kdpD Histidine kinase in Pseudomonas putida

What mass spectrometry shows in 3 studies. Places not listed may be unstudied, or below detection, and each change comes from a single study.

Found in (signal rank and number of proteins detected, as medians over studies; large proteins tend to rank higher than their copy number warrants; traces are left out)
cultured cells — no. 1700 of 3700 (1 study)

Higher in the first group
isoprenol vs no isoprenol [Pseudomonas putida KT2440 strain HGL0640 cultured in M9 glucose medium]: 5.2x (n=3)
24 h vs 8 h in deepwell plates [Pseudomonas putida KT2440 engineered strain 2595]: 2.1x (n=3)
48 h vs 8 h in deepwell plates [Pseudomonas putida KT2440 engineered strain 2595]: 2.2x (n=3)